## BCAT2 Branched-chain-amino-acid aminotransferase 2, chloroplastic, Arabidopsis thaliana [Q9M439]

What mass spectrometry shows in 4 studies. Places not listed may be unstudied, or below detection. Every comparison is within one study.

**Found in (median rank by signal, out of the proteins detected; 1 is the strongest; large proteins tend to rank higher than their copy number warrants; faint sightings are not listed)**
• seed: no. 4800 of 7800 (1 study)

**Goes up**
• carbon starvation vs control with carbon [Arabidopsis thaliana Col-0 plants]: 50-fold (n=4)
• carbon starvation vs control with carbon, in atg5 knockout [Arabidopsis thaliana plants]: 26-fold (n=4)
• carbon starvation vs control with carbon, in atg7 knockout [Arabidopsis thaliana plants]: 39-fold (n=4)
• carbon starvation vs control with carbon, in atg8 nine-gene mutant [Arabidopsis thaliana plants]: 25-fold (n=4)

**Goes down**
• rof1 rof2 double mutant vs wild type, both at 22 °C [rof1 rof2 double mutant Arabidopsis thaliana seedlings vs wild-type Arabidopsis thaliana seedlings]: quantified only in WT control (n=3)

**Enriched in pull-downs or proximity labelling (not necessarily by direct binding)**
• AHA-labelled click enrichment vs no-AHA control [click-enriched newly synthesized proteins from Arabidopsis thaliana seedlings]: 4-fold (n=4)